Title: Homo sapiens ABLIM3 (Actin-binding LIM protein 3)

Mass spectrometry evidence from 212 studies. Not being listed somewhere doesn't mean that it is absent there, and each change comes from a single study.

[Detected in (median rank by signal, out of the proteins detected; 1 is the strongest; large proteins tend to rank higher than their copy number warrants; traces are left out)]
• NT2-D1 cells  rank 92 of 4800 (1 study)
• pericytes  rank 1100 of 6500 (1 study)
• TIG-3 cells  rank 1300 of 6700 (1 study)
• aortic smooth muscle cells  rank 1200 of 5300 (1 study)
• pericytes (Homo sapiens with Human immunodeficiency virus 1 with Severe acute respiratory syndrome coronavirus 2)  rank 1500 of 6500 (1 study)
• WI-38 cells  rank 950 of 2500 (1 study)
• MRC-5 cells (Homo sapiens with Simian adenovirus Y25 with Severe acute respiratory syndrome coronavirus 2)  rank 1500 of 5900 (1 study)
• liver spheroids  rank 1500 of 5900 (1 study)
• pericytes (Homo sapiens with Severe acute respiratory syndrome coronavirus 2)  rank 1700 of 6500 (1 study)
• HFFF-TERT fibroblasts (Homo sapiens with human cytomegalovirus)  rank 1800 of 7300 (1 study)
• HepaRG cells  rank 1000 of 2200 (1 study)
• umbilical vein endothelial cells  rank 1800 of 6500 (1 study)
• thoracic aorta  rank 2000 of 6800 (1 study)
• KGN cells  rank 1500 of 4100 (3 studies, 800 to 2500)
• podocytes  rank 1300 of 2900 (1 study)
• metastatic pancreatic ductal adenocarcinoma tumor  rank 2100 of 7000 (1 study)
• skeletal muscle myotubes  rank 1400 of 3300 (1 study)
• MRC-5 cells  rank 1700 of 4700 (2 studies, 1700 to 1800)
• skeletal muscle  rank 1800 of 5100 (1 study)
• platelets  rank 1600 of 3500 (4 studies, 1200 to 2100)
• RCC4 cells  rank 2100 of 6300 (1 study)
• 1BR3-hTERT cells  rank 2400 of 7400 (1 study)
• kidney tubular epithelial cells  rank 2700 of 9200 (1 study)
• lung microvascular endothelial cells  rank 1900 of 4600 (1 study)
• cholangiocytes  rank 2400 of 7500 (1 study)
• SNU-387 cells  rank 2300 of 6300 (2 studies, 1000 to 3600)
• blood platelets  rank 1800 of 3700 (2 studies, 1400 to 2100)
• myocardium  rank 2300 of 6000 (1 study)
• interventricular septum  rank 2200 of 5400 (1 study)
• SUM159PT cells  rank 2400 of 6000 (4 studies, 1300 to 3300)
• hepatocyte spheroids  rank 1800 of 3400 (2 studies, 1700 to 1900)
• heart  rank 2100 of 4300 (2 studies, 2000 to 2200)
• prefrontal cortex  rank 3000 of 8500 (1 study)
• hepatocytes  rank 2100 of 4300 (6 studies, 1400 to 3000)
• Hs 578T cells  rank 2500 of 5800 (1 study)
• left ventricle  rank 2400 of 5600 (4 studies, 1700 to 3400)
• A-498 cells  rank 2800 of 7400 (1 study)
• proximal tubular epithelial cells  rank 2600 of 6400 (1 study)
• lung endothelial cells  rank 3100 of 8500 (1 study)
• myotubes  rank 1700 of 2500 (1 study)
• heart left ventricle  rank 2800 of 6800 (2 studies, 1600 to 4000)
• cardiac endothelial cells  rank 3200 of 8400 (1 study)
• right atrium  rank 2500 of 5200 (2 studies, 2200 to 2800)
• skin fibroblasts  rank 2900 of 6800 (2 studies, 2700 to 3000)
• coronary artery endothelial cells  rank 2400 of 4800 (2 studies, 2200 to 2700)
• valve interstitial cells  rank 3100 of 7600 (1 study)
• liver sinusoidal endothelial cells  rank 2900 of 6800 (1 study)
• liver endothelial cells  rank 3300 of 8400 (1 study)
• iPSC-derived macrophages  rank 3400 of 9100 (1 study)
• fibroblasts  rank 2900 of 6800 (3 studies, 1500 to 3600)
• right atrial appendage  rank 2200 of 3900 (1 study)
• SNU-423 cells  rank 2900 of 6600 (1 study)
• endothelial colony forming cells  rank 3300 of 8300 (1 study)
• tumor pericytes  rank 2700 of 5600 (1 study)
• LM2 cells  rank 3100 of 7100 (1 study)
• hippocampus  rank 2400 of 4100 (2 studies, 2000 to 2700)
• breast  rank 3200 of 7300 (1 study)
• EA.hy926 cells  rank 3300 of 7900 (2 studies, 3100 to 3500)
• Calu-3 cells (Homo sapiens with Severe acute respiratory syndrome coronavirus 2)  rank 3200 of 7400 (3 studies, 2900 to 4500)
• cerebellum  rank 2200 of 3500 (4 studies, 1600 to 2600)
• foreskin fibroblasts  rank 2700 of 4800 (1 study)
• renal proximal tubular epithelial cells  rank 3400 of 7500 (1 study)
• kidney endothelial cells  rank 3600 of 8500 (1 study)
• renal proximal tubular epithelial cells (Homo sapiens with BK polyomavirus)  rank 3500 of 7500 (1 study)
• RPTEC/TERT1 cells  rank 2500 of 4000 (1 study)
• left atrium  rank 2900 of 5300 (1 study)
• soleus muscle  rank 3100 of 5800 (1 study)
• aortic endothelial cells  rank 3700 of 8600 (1 study)
• kidney  rank 3200 of 6400 (1 study)
• dermal lymphatic endothelial cells  rank 2800 of 4600 (1 study)
• MCF10A cells  rank 3500 of 7200 (5 studies, 1600 to 3900)
• CA1 region of hippocampus  rank 3000 of 5300 (1 study)
• coronary artery smooth muscle cells  rank 2600 of 4000 (1 study)
• bronchial epithelial cells (Homo sapiens with Severe acute respiratory syndrome-related coronavirus)  rank 3000 of 5400 (1 study)
• HPNE cells  rank 2900 of 4900 (1 study)
• liver  rank 3000 of 5300 (9 studies, middle half 2900 to 3300)
• BJ-5ta cells  rank 3300 of 6400 (1 study)
• blood outgrowth endothelial cells  rank 3800 of 8300 (1 study)
• fibroblasts (Homo sapiens with Murine respirovirus)  rank 3600 of 7300 (1 study)
• dermal microvascular endothelial cells  rank 3400 of 6500 (1 study)
• VCaP cells  rank 3600 of 7100 (1 study)
• fibroblasts (Homo sapiens with Human betaherpesvirus 5)  rank 3500 of 6900 (1 study)
• PC-3 cells  rank 3700 of 7500 (5 studies, 2800 to 4400)
• Calu-3 cells  rank 3700 of 7400 (2 studies, 3200 to 4200)
• MDA-MB-231 cells  rank 3700 of 7600 (4 studies, 2200 to 6400)
• bone marrow mesenchymal stem cells  rank 3600 of 7100 (1 study)
• U-87 MG cells  rank 3800 of 7900 (2 studies, 2800 to 4900)
• luminal progenitor cells  rank 3300 of 5800 (1 study)
• ARPE-19 cells  rank 3900 of 8300 (1 study)
• embryoid bodies  rank 4200 of 8900 (1 study)
• dermal fibroblasts  rank 3500 of 6200 (4 studies, 1000 to 4600)
• bronchial epithelial cells (Homo sapiens with Severe acute respiratory syndrome coronavirus 2)  rank 3300 of 5400 (1 study)
• brain endothelial cells  rank 4100 of 8500 (1 study)
• iPSC-derived endothelial cells  rank 3700 of 6700 (1 study)
• mesenchymal stem cells  rank 3600 of 6300 (1 study)
• perirhinal cortex  rank 3200 of 4900 (1 study)
• medulloblastoma  rank 3900 of 7200 (1 study)
• entorhinal cortex  rank 3200 of 4800 (1 study)
• cerebral cortex  rank 3500 of 5600 (1 study)
• bronchial epithelial cells  rank 3500 of 5500 (1 study)
• hepatic stellate cells  rank 3800 of 6400 (1 study)
• SK-MEL-28 cells  rank 5000 of 11000 (1 study)
• IMR-90 cells  rank 4200 of 7500 (1 study)
• U2OS cells  rank 4100 of 7400 (1 study)
• GAMG cells  rank 4000 of 7000 (2 studies, 3300 to 4700)
• peripheral blood mononuclear cells  rank 3900 of 6500 (2 studies, 3800 to 4100)
• pancreatic tumor  rank 4400 of 8200 (2 studies, 3900 to 5000)
• embryonic stem cells  rank 4600 of 8900 (1 study)
• brain microvascular endothelial cells  rank 3600 of 5300 (1 study)
• peripheral blood leukemia cells  rank 3800 of 5600 (1 study)
• SNU-C5 cells (Homo sapiens with Escherichia coli)  rank 4800 of 9100 (1 study)
• liver metastasis  rank 4300 of 7000 (1 study)
• EGI-1 cells  rank 3900 of 5800 (1 study)
• MDA-MB-468 cells  rank 3800 of 5600 (1 study)
• MDA-MB-231-LM2 cells  rank 3800 of 5600 (1 study)
• SNU-C5 cells  rank 4600 of 8000 (1 study)
• SU.86.86 cells  rank 4600 of 7900 (1 study)
• SK-MEL-147 cells  rank 4600 of 8000 (1 study)
• midbrain organoids  rank 4200 of 6300 (1 study)
• SK-MEL-2 cells  rank 4800 of 8000 (1 study)
• MelJuSo cells  rank 4400 of 6700 (1 study)
• gastric cancer cell lines  rank 4700 of 7500 (1 study)
• HT-1080 cells  rank 5100 of 8900 (1 study)
• Hep3B2.1-7 cells  rank 4400 of 6600 (1 study)
• LPS141 cells  rank 4500 of 6600 (1 study)
• NCI-H660 cells  rank 5500 of 9500 (1 study)
• NCI-H1975 cells  rank 5000 of 7900 (1 study)
• white matter  rank 4700 of 6900 (1 study)
• 1321N1 cells  rank 5900 of 11000 (1 study)
• A431 cells  rank 5100 of 8000 (2 studies, 4800 to 5500)
• hTERT RPE-1 cells  rank 5100 of 7800 (2 studies, 4900 to 5400)
• HEK293 cells  rank 5600 of 9000 (2 studies, 4100 to 7100)
• HUVEC  rank 5400 of 8500 (3 studies, 1400 to 5600)
• mammary xenograft tumor (Homo sapiens with Mus musculus)  rank 5400 of 8100 (1 study)
• PANC-1 cells  rank 5600 of 8400 (1 study)
• iPSC-derived dopaminergic neurons  rank 5700 of 8800 (1 study)
• A375 cells  rank 5800 of 9000 (1 study)
• HCT116 cells  rank 6200 of 9000 (1 study)
• LS180 cells  rank 7500 of 11000 (1 study)

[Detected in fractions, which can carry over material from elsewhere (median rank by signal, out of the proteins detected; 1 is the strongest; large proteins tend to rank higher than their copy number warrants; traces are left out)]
• brain, sarkosyl-insoluble fraction  rank 670 of 2500 (1 study)
• angular gyrus, sarkosyl-insoluble fraction  rank 1800 of 7500 (1 study)
• cerebral cortex, microvessels  rank 1700 of 6100 (1 study)

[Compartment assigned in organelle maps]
• mitochondrion (UniProt gives cytoplasm)  NCI-H1975 cells
• plasma membrane (UniProt gives cytoplasm)  HFFF2 cells

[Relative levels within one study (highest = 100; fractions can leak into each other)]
• pleura cancer cell lines 100, kidney cancer cell lines 63, biliary tract cancer cell lines 53, central nervous system cancer cell lines 50, down to soft tissue cancer cell lines 6
• hCMEC/D3 cells plasma membrane 100, hCMEC/D3 cells crude membranes 58, HBMEC/ciB cells plasma membrane 24, HBMEC/ciB cells crude membranes 11
• HCC1937 cells 100, LCC2 cells 68, HCC70 cells 66, HCC1954 cells 59, down to BT-549 cells 27
• SUM149PT cells 100, HCC38 cells 73, BT-20 cells 70, MDA-MB-157 cells 55, down to CAL-51 cells 23
• MDA-MB-231 cells 100, MDA-MB-453 cells 90, HCC1937 cells 77, SUM185PE cells 55, down to BT-549 cells 40
• hepatocytes 100, liver sinusoidal endothelial cells 14, hepatic stellate cells 7, Kupffer cells 1
• HUVEC 100, iPSC-derived endothelial cells 13
• stromal vascular fraction 100, white adipose tissue 87, adipocytes 30
• SNU-387 cells 100, HuH-1 cells 17, Huh7 cells 10, Hep3B cells 4, down to PH5CH hepatocytes 1
• SNU-387 cells 100, HuH-1 cells 17, Huh7 cells 10, PH5CM-LTb1 cells 4, down to PH5CH cells 1

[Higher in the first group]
• 6 Gy irradiation (48 h) vs untreated, in PBRM1 knockout cells [human 1BR3-hTERT immortalized fibroblasts]: 1.3x (n=2)
• LPS (24 h) vs untreated [differentiated polarized monolayers of human ARPE-19 cells]: 1.3x (n=3)
• SARS-CoV infection vs mock, both vehicle-treated [primary normal human bronchial epithelial cells (NHBE) grown in culture]: 1.5x (n=6)
• LIN28B siRNA vs non-targeting control siRNA [human Daoy medulloblastoma cells]: 1.7x (n=3)
• gefitinib-resistant HCC827/GR vs parental HCC827 [human HCC827 lung adenocarcinoma cells]: quantified only in GR resistant (n=3)
• follistatin vs untreated [human embryonic stem cell-derived skeletal muscle myotubes (GENEA016 line) differentiated in culture]: 1.6x (n=3)
• 10 mM FAC with copper vs untreated [human Huh7 hepatoma cells]: 1.7x (n=4)
• Ngn2-induced neurons (18 days) vs hiPSCs [human hiPSC-derived Ngn2-induced neurons vs human hiPSCs]: 18x (n=2)
• day 40 neurons vs undifferentiated iPSCs [human iPSC-derived NGN2-induced glial-free excitatory neurons (igNeurons) differentiated from iPSCs]: quantified only in Day 40 (n=3)
• iPSC-derived endothelial cells (day 21) vs undifferentiated iPSCs [human iPSC-derived endothelial cells vs human induced pluripotent stem cells]: quantified only in iEC (n=3)
• day 17 of differentiation vs day 0 [human induced pluripotent stem cells differentiated into keratinocytes in culture]: quantified only in Day 17 (n=5)
• day 28 of neuronal differentiation vs undifferentiated iPSCs [human KOLF2.1J iPSCs differentiated into neurons in culture]: quantified only in day 28 (n=5)
• erdafitinib-resistant vs parental [human JMSU1 bladder cancer cells]: 1.8x (n=3)
• PUM2 siRNA vs non-targeting siRNA [human KGN granulosa tumor cells]: 1.6x (n=3)
• differentiation day 3 (72 h) vs proliferating myoblasts (day -1) [immortalized human KM155C25 skeletal muscle satellite cells]: 1.8x (n=3)
• differentiation day 4 (96 h) vs proliferating myoblasts (day -1) [immortalized human KM155C25 skeletal muscle satellite cells]: 2.6x (n=3)
• TGF-β1 (10 days) vs untreated [human MCF10A cells]: 2x (n=2)
• TR-57 (150 nM, 48 h) vs DMSO vehicle [human MDA-MB-231 triple-negative breast cancer cells]: 2.4x (n=11)
• IGF1 supplementation vs none, day 3 of differentiation [primary human myotubes differentiated in culture from skeletal muscle myoblasts in serum-free medium]: 2.2x (n=4)
• IGF1 supplementation vs none, day 5 of differentiation [primary human myotubes differentiated in culture from skeletal muscle myoblasts in serum-free medium]: 1.6x (n=4)
• day 10 vs day 1 of differentiation, without IGF1 [primary human myotubes differentiated in culture from skeletal muscle myoblasts in serum-free medium]: 7.4x (n=4)
• day 10 vs day 1 of differentiation, with IGF1 [primary human myotubes differentiated in culture from skeletal muscle myoblasts in serum-free medium]: 11x (n=4)
• compound T (48 h) vs DMSO [human NCI-H660 cells]: 1.5x (n=3)
• PC3 prostate cancer cells vs benign RWPE-1 cells, both in MEM [human PC3 prostate cancer cells vs human RWPE-1 benign prostate epithelial cells]: 2.9x (n=3)
• compound T (48 h) vs DMSO [human PC3 cells]: 1.7x (n=3)
• β-boswellic acid (50 µM, 48 h) vs untreated [human PC-3 prostate cancer cells]: 1.6x (n=3)
• enlarged cells vs contact-inhibited cells, both in palbociclib for 6 days [human RPE1 cells arrested in G1 with palbociclib]: 1.9x (n=3)
• laminar vs oscillatory shear stress [human umbilical vein endothelial cells (HUVEC) cultured under flow or static conditions]: 2.3x (n=4)
• aging vs control [human WI-38 fibroblast cells]: 1.9x

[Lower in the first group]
• 22Rv1 prostate cancer cells vs benign RWPE-1 cells, both in MEM [human 22Rv1 prostate cancer cells vs human RWPE-1 benign prostate epithelial cells]: quantified only in RWPE-1 MEM (n=3)
• osteogenic induction for 14 days vs growth medium (day 0), control shRNA cells [human ASC/TERT1 adipose-derived mesenchymal stem cells carrying a control shRNA vector]: 1.7x (n=3)
• SARS-CoV-2 infection vs mock [primary human brain astrocytes cultured from healthy cortical tissue]: 1.6x (n=3)
• HIV-1 and SARS-CoV-2 co-infection vs mock [primary human brain astrocytes cultured from healthy cortical tissue]: 1.4x (n=3)
• triple-negative breast tumor vs matched adjacent non-tumor tissue [surgically resected breast tissue from patients with triple-negative breast cancer]: 4.3x (n=9)
• Torin2 (24 h) vs DMSO [human HMC3 microglial cells]: 2.1x (n=3)
• iPSC 201B7 vs parental dermal fibroblasts [human induced pluripotent stem cells 201B7 vs human dermal fibroblasts HDF1388 in culture]: quantified only in Fibroblasts (n=3)
• LNCaP prostate cancer cells vs benign RWPE-1 cells, both in MEM [human LNCaP prostate cancer cells vs human RWPE-1 benign prostate epithelial cells]: quantified only in RWPE-1 MEM (n=3)
• squamous cell carcinoma vs adenocarcinoma [early-stage non-small cell lung cancer tumours]: 1.4x (n=32)
• A-83-01 vs no inhibitor, both with TGFb [human LX2 hepatic stellate cells]: 1.6x (n=3)
• WEHI-092 (10 µM, 24 h) vs DMSO [human MDA-MB-231 breast cancer cells]: 1.7x (n=5)
• WEHI-092 (6 h) vs DMSO [human MDA-MB-231 breast cancer cells]: 2x (n=5)
• WEHI-092 (24 h) vs DMSO [human MDA-MB-231 breast cancer cells]: 1.7x (n=5)
• RMC-7977 (168 h) vs DMSO [human PANC-1 pancreatic cancer cells]: 1.7x (n=3)
• palbociclib alone (enlarged) vs palbociclib plus Torin1 for 6 days [human RPE1 cells arrested in G1 with palbociclib]: 1.3x (n=3)
• rosiglitazone vs DMSO (4 days) [in vitro differentiated human SGBS adipocytes]: 2.1x (n=4)
• 10 µM TBBPS vs DMSO (4 days) [in vitro differentiated human SGBS adipocytes]: 2x (n=4)
• rosiglitazone vs DMSO (8 days) [in vitro differentiated human SGBS adipocytes]: 2.9x (n=3)
• 10 µM TBBPS vs DMSO (8 days) [in vitro differentiated human SGBS adipocytes]: 1.9x (n=4)
• SW620 vs SW480 cells [human SW620 colorectal adenocarcinoma cells vs human SW480 colorectal adenocarcinoma cells]: 1.9x (n=3)
• RAD23B siRNA vs non-targeting control siRNA, in etoposide-induced senescent cells [human WI-38 fibroblasts made senescent by etoposide treatment]: 1.3x (n=4)

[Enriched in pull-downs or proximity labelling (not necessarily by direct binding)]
• GFP-WDFY2 pull-down vs GFP alone [GFP-Trap pull-downs from human hTERT-RPE1 cells stably expressing GFP-WDFY2 vs GFP-Trap pull-downs from human hTERT-RPE1 cells stably expressing GFP]: quantified only in GFP-WDFY2 (n=3)
• anti-AAK1 IP from wild-type vs AAK1 knockout cells [anti-AAK1 immunoprecipitates from human hTERT RPE1 cells]: 5.5x (n=4)
• BRCA1 lacking exon 11 pull-down vs empty vector pull-down [anti-TY-1 pull-downs from human RPE1 hTERT TP53-/- BRCA1-/- cells with dox-inducible BRCA1 constructs]: quantified only in BRCA1 delta11 (n=3)
• MX2-TurboID fusion vs TurboID released from MX2 (T2A control), no interferon [streptavidin pull-downs of biotinylated proteins from human U87-MG cells expressing doxycycline-induced MX2 constructs with TurboID]: 2.6x (n=4)
• MX2-TurboID fusion vs TurboID released from MX2 (T2A control), both infected with HSV-1 [streptavidin pull-downs of biotinylated proteins from human U87-MG cells expressing doxycycline-induced MX2 constructs with TurboID]: 2.3x (n=4)

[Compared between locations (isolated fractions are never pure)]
• primary adipocytes vs stromal vascular fraction [Homo sapiens]: 3.3x lower (n=7)
• blood outgrowth endothelial cells vs umbilical vein endothelial cells, both untreated [Homo sapiens]: 2.4x higher (n=3)
• nuclear vs cytoplasmic fraction, mock-infected [Homo sapiens foreskin fibroblasts]: 1.7x higher (n=3)
• HBMEC/ciB vs hCMEC/D3 plasma membrane [Homo sapiens plasma membrane]: 4.2x lower (n=3)
• plasma membrane vs crude membrane in hCMEC/D3 cells [Homo sapiens hCMEC/D3 cells]: 1.6x higher (n=3)
• immortalized HCMEC/D3 cells vs primary HBMVEC [Homo sapiens]: 3.3x higher (n=3)
• hepatic stellate cells vs hepatocytes [Homo sapiens]: 13x lower (n=3)
• HUVECs vs iPSCs [Homo sapiens]: quantified only in HUVEC (n=3)
• liver sinusoidal endothelial cells vs hepatocytes [Homo sapiens]: 6.9x lower (n=3)
• extruded nanovesicles vs whole cell lysate [Homo sapiens trophectoderm stem cells]: quantified only in Extruded NVs (n=5)

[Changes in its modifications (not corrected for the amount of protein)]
• S277 phosphorylation (O94929): CT45 siRNA vs control siRNA, carboplatin [human 59M ovarian cancer cells]: 5.8x higher (n=4)
• S277 phosphorylation (O94929): CRP-XL (10 µg/ml, 5 min) vs resting [washed blood platelets from healthy adult volunteers]: 1.6x higher (n=5)
• S277 phosphorylation (O94929): monkeypox virus infection (12 h) vs mock [human foreskin fibroblast HFF-1 cells]: 1.8x higher (n=5)
• S280 phosphorylation (O94929): CT45 siRNA vs control siRNA, carboplatin [human 59M ovarian cancer cells]: 3.3x higher (n=4)
• S280 phosphorylation (O94929): 10% serum (10 min) vs untreated [human cardiac myocytes (HCM) in culture]: 47x lower (n=4)
• S280 phosphorylation (O94929): DYRK1B-SFB overexpression (doxycycline, 36 h) vs DYRK1B control line [human RPE1 epithelial cells]: 1.5x lower (n=2)
• S282 phosphorylation (O94929): CT45 siRNA vs control siRNA, untreated [human 59M ovarian cancer cells]: 1.7x higher (n=4)
• S282 phosphorylation (O94929): CT45 siRNA vs control siRNA, carboplatin [human 59M ovarian cancer cells]: 2.4x higher (n=4)
• S282 phosphorylation (O94929): 10% serum (10 min) vs untreated [human cardiac myocytes (HCM) in culture]: 1.6x lower (n=4)
• S282 phosphorylation (O94929): MRTX1257 (72 h) vs DMSO [human NCI-H358 lung cancer cells]: 1.6x lower (n=4)
• S282 phosphorylation (O94929): monkeypox virus infection (12 h) vs mock [human foreskin fibroblast HFF-1 cells]: 2.8x higher (n=5)
• S282 phosphorylation (O94929): DYRK1A(WT)-SFB overexpression vs parental [human RPE-1 retinal pigment epithelial cells]: 2.1x higher (n=4)
• S282 phosphorylation (O94929): kinase-dead DYRK1A(K188R)-SFB vs wild-type DYRK1A-SFB overexpression [human RPE-1 retinal pigment epithelial cells]: 2.7x lower (n=4)
• S282 phosphorylation (O94929): 2 µM rosiglitazone vs solvent control [differentiated human SGBS adipocytes at day 12]: 2.1x higher (n=4)
• S282 phosphorylation (O94929): differentiated adipocytes (solvent) vs preadipocytes [differentiated human SGBS adipocytes at day 12 vs human SGBS preadipocytes]: quantified only in solvent (n=4)
• S286 phosphorylation (O94929): CRP-XL (10 µg/ml, 5 min) vs resting [washed blood platelets from healthy adult volunteers]: 1.7x lower (n=5)
• S372 phosphorylation (O94929): CT45 siRNA vs control siRNA, untreated [human 59M ovarian cancer cells]: 1.7x higher (n=4)
• S372 phosphorylation (O94929): CT45 siRNA vs control siRNA, carboplatin [human 59M ovarian cancer cells]: 1.9x higher (n=4)
• S372 phosphorylation (O94929): CRP-XL (10 µg/ml, 5 min) vs resting [washed blood platelets from healthy adult volunteers]: 2.4x higher (n=5)
• S372 phosphorylation (O94929): monkeypox virus infection (12 h) vs mock [human foreskin fibroblast HFF-1 cells]: 3x higher (n=5)
• S372 phosphorylation (O94929): okadaic acid vs untreated [human retinal pigment epithelial cells]: 1.3x lower (n=3)
• S372 phosphorylation (O94929): DYRK1B-SFB overexpression (doxycycline, 36 h) vs DYRK1B control line [human RPE1 epithelial cells]: 1.4x higher (n=2)
• S372 phosphorylation (O94929): DYRK1A(WT)-SFB overexpression vs parental [human RPE-1 retinal pigment epithelial cells]: 1.5x higher (n=4)
• S372 phosphorylation (O94929): kinase-dead DYRK1A(K188R)-SFB vs wild-type DYRK1A-SFB overexpression [human RPE-1 retinal pigment epithelial cells]: 1.7x lower (n=4)
• S372 phosphorylation (O94929): 2 µM rosiglitazone vs solvent control [differentiated human SGBS adipocytes at day 12]: 3.9x higher (n=4)
• S372 phosphorylation (O94929): differentiated adipocytes (solvent) vs preadipocytes [differentiated human SGBS adipocytes at day 12 vs human SGBS preadipocytes]: 5.1x lower (n=4)
• S373 phosphorylation (O94929): CT45 siRNA vs control siRNA, untreated [human 59M ovarian cancer cells]: 3.4x higher (n=4)
• S373 phosphorylation (O94929): CRP-XL (10 µg/ml, 5 min) vs resting [washed blood platelets from healthy adult volunteers]: 1.5x lower (n=5)
• S373 phosphorylation (O94929): 10% serum (10 min) vs untreated [human DLD-1 cells]: 3.6x lower (n=4)
• S373 phosphorylation (O94929): hydrocortisone (2.75 µM, 48 h) vs vehicle [human H1944 lung adenocarcinoma cells grown after hormone deprivation]: 2.3x higher (n=3)
• S373 phosphorylation (O94929): monkeypox virus infection (12 h) vs mock [human foreskin fibroblast HFF-1 cells]: 3x higher (n=5)
• S373 phosphorylation (O94929): 10% serum (10 min) vs untreated [human ML-1 cells]: 1.6x lower (n=4)
• S373 phosphorylation (O94929): cisplatin for 24 h vs untreated, V5-CT45 cells [human OVCAR5 ovarian cancer cells]: quantified only in CT45 cisplatin 24h (n=4)
• S373 phosphorylation (O94929): USP7 inhibitor (4 h) vs untreated [human retinal pigment epithelial cells]: 1.4x lower (n=2)
• S373 phosphorylation (O94929): okadaic acid vs untreated [human retinal pigment epithelial cells]: 1.6x lower (n=3)
• S373 phosphorylation (O94929): DYRK1A(WT)-SFB overexpression vs parental [human RPE-1 retinal pigment epithelial cells]: 1.8x higher (n=4)
• S373 phosphorylation (O94929): kinase-dead DYRK1A(K188R)-SFB vs wild-type DYRK1A-SFB overexpression [human RPE-1 retinal pigment epithelial cells]: 2.3x lower (n=4)
• S373 phosphorylation (O94929): 2 µM rosiglitazone vs solvent control [differentiated human SGBS adipocytes at day 12]: 4.9x higher (n=4)
• S373 phosphorylation (O94929): differentiated adipocytes (solvent) vs preadipocytes [differentiated human SGBS adipocytes at day 12 vs human SGBS preadipocytes]: 7.4x lower (n=4)
• S373 phosphorylation (O94929): hypoxia and glucose deprivation vs normoxia and glucose-replete [human T24 bladder cancer cells]: 2x lower (n=3)
• S379 phosphorylation (O94929): CT45 siRNA vs control siRNA, untreated [human 59M ovarian cancer cells]: 2.1x higher (n=4)
• S379 phosphorylation (O94929): CT45 siRNA vs control siRNA, carboplatin [human 59M ovarian cancer cells]: 1.9x higher (n=4)
• S379 phosphorylation (O94929): 10% serum (10 min) vs untreated [human cardiac myocytes (HCM) in culture]: 3.1x higher (n=4)
• S379 phosphorylation (O94929): cisplatin for 24 h vs untreated, V5-CT45 cells [human OVCAR5 ovarian cancer cells]: quantified only in CT45 cisplatin 24h (n=4)
• S379 phosphorylation (O94929): DYRK1A(WT)-SFB overexpression vs parental [human RPE-1 retinal pigment epithelial cells]: 1.4x higher (n=4)
• S379 phosphorylation (O94929): kinase-dead DYRK1A(K188R)-SFB vs wild-type DYRK1A-SFB overexpression [human RPE-1 retinal pigment epithelial cells]: 1.8x lower (n=4)
• S388 phosphorylation (O94929): hydrocortisone (2.75 µM, 48 h) vs vehicle [human H1944 lung adenocarcinoma cells grown after hormone deprivation]: 3.5x higher (n=3)
• S388 phosphorylation (O94929): MRTX1257 (72 h) vs DMSO [human NCI-H358 lung cancer cells]: 1.5x lower (n=4)
• S388 phosphorylation (O94929): vvDD-IL2 vaccinia virus infection vs mock [human PANC-1 pancreatic carcinoma cells]: 1.3x lower (n=4)
• S388 phosphorylation (O94929): DYRK1A(WT)-SFB overexpression vs parental [human RPE-1 retinal pigment epithelial cells]: 1.5x higher (n=4)
• S388 phosphorylation (O94929): kinase-dead DYRK1A(K188R)-SFB vs wild-type DYRK1A-SFB overexpression [human RPE-1 retinal pigment epithelial cells]: 2.1x lower (n=4)
• S493 phosphorylation (O94929): CRP-XL (10 µg/ml, 5 min) vs resting [washed blood platelets from healthy adult volunteers]: 2.5x lower (n=5)
• S503 phosphorylation (O94929): MRTX1257 (24 h) vs DMSO [human NCI-H358 lung cancer cells]: 1.5x lower (n=4)
• S503 phosphorylation (O94929): okadaic acid vs untreated [human retinal pigment epithelial cells]: 1.3x lower (n=3)
• S503 phosphorylation (O94929): kinase-dead DYRK1A(K188R)-SFB vs wild-type DYRK1A-SFB overexpression [human RPE-1 retinal pigment epithelial cells]: 1.5x lower (n=4)
• S503 phosphorylation (O94929): 2 µM rosiglitazone vs solvent control [differentiated human SGBS adipocytes at day 12]: 2.4x higher (n=4)
• S504 phosphorylation (O94929): VEGFA (5 min) vs untreated [human coronary artery endothelial cells in culture]: 2.3x lower (n=4)
• S504 phosphorylation (O94929): kinase-dead DYRK1A(K188R)-SFB vs wild-type DYRK1A-SFB overexpression [human RPE-1 retinal pigment epithelial cells]: 1.5x lower (n=4)
• S504 phosphorylation (O94929): 2 µM rosiglitazone vs solvent control [differentiated human SGBS adipocytes at day 12]: 1.7x higher (n=4)
• S504 phosphorylation (O94929): differentiated adipocytes (solvent) vs preadipocytes [differentiated human SGBS adipocytes at day 12 vs human SGBS preadipocytes]: 3x lower (n=4)
• S504 phosphorylation (O94929): 10 µM L41 (72 h) vs untreated [human U251 glioblastoma cells]: 2.4x lower (n=4)
• S570 phosphorylation (O94929): 10% serum (10 min) vs untreated [human cardiac myocytes (HCM) in culture]: 2.1x higher (n=4)
• S576 phosphorylation (O94929): DYRK1B-SFB overexpression (doxycycline, 36 h) vs DYRK1B control line [human RPE1 epithelial cells]: 1.4x higher (n=2)
• S585 phosphorylation (O94929): 10% serum (10 min) vs untreated [human cardiac myocytes (HCM) in culture]: 2.2x lower (n=4)
• S585 phosphorylation (O94929): VEGFA (15 min) vs untreated [human coronary artery endothelial cells in culture]: 2.3x lower (n=4)
• S585 phosphorylation (O94929): MRTX1257 (72 h) vs DMSO [human NCI-H358 lung cancer cells]: 1.5x lower (n=4)
• S585 phosphorylation (O94929): okadaic acid vs untreated [human retinal pigment epithelial cells]: 2.1x higher (n=3)
• S585 phosphorylation (O94929): DYRK1B-SFB overexpression (doxycycline, 36 h) vs DYRK1B control line [human RPE1 epithelial cells]: 1.6x higher (n=2)
• S585 phosphorylation (O94929): DYRK1A(WT)-SFB overexpression vs parental [human RPE-1 retinal pigment epithelial cells]: 1.3x lower (n=4)
• T276 phosphorylation (O94929): DYRK1B-SFB overexpression (doxycycline, 36 h) vs DYRK1B control line [human RPE1 epithelial cells]: 1.5x lower (n=2)
• T543 phosphorylation (O94929): 10% serum (10 min) vs untreated [human cardiac myocytes (HCM) in culture]: 42x lower (n=4)
• T543 phosphorylation (O94929): DYRK1B-SFB overexpression (doxycycline, 36 h) vs DYRK1B control line [human RPE1 epithelial cells]: 1.4x lower (n=2)
• T543 phosphorylation (O94929): kinase-dead DYRK1A(K188R)-SFB vs wild-type DYRK1A-SFB overexpression [human RPE-1 retinal pigment epithelial cells]: 1.4x lower (n=4)
• Y538 phosphorylation (O94929): 10% serum (10 min) vs untreated [human cardiac myocytes (HCM) in culture]: 17x higher (n=4)